## Neuronal pentraxin-1 (NPTX1), Macaca mulatta

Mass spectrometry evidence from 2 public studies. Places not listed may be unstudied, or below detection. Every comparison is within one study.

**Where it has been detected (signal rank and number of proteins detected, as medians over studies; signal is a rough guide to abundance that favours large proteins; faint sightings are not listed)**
cerebrospinal fluid — rank 150 of 750 (1 study)
hippocampus — rank 520 of 5800 (1 study)
supramarginal gyrus — rank 690 of 6200 (1 study)
superior temporal gyrus — rank 720 of 6000 (1 study)
frontal pole — rank 760 of 6000 (1 study)
hypothalamus — rank 1700 of 6100 (1 study)